Nuclear migration protein nudC (I79_016187), Cricetulus griseus

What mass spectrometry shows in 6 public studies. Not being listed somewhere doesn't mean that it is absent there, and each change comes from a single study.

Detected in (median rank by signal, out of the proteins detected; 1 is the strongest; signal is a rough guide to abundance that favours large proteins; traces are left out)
- CHO-K1 cells; rank 130 of 3700 (4 studies, 31 to 300)
- CHO-K1GS cells; rank 420 of 4700 (1 study)

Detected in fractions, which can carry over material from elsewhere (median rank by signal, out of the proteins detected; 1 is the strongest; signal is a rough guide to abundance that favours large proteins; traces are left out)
- CHO-K1 cells, culture medium; rank 20 of 100 (1 study)
- CHO cells, subcellular fractions pooled; rank 420 of 4600 (1 study)
- CHO cells, culture medium; rank 270 of 1400 (1 study)

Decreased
- late death phase vs logarithmic phase [CHO-K1 suspension cells from bioreactor cultures]: 5.5x (n=2)